**CHLRE_09g396213v5, Uncharacterized protein in Chlamydomonas reinhardtii**

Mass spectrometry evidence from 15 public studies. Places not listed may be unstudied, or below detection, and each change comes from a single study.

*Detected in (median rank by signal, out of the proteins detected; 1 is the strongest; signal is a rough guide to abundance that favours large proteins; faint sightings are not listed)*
cultured cells | no. 9 of 2600 (11 studies, middle half 6 to 26)

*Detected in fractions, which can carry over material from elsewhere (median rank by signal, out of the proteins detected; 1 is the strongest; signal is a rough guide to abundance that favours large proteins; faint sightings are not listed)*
cultured cells, thylakoids | no. 1 of 2200 (1 study)
cultured cells, membranes | no. 8 of 1800 (1 study)
thylakoids, BN-PAGE gel region | no. 36 of 820 (1 study)
cilia | no. 130 of 1100 (1 study)
cultured cells, nucleus | no. 110 of 460 (1 study)

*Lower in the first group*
very low CO2 (24 h) vs high CO2, in wild type [Chlamydomonas reinhardtii CC-4349 cells grown photoautotrophically]: 2× (n=6)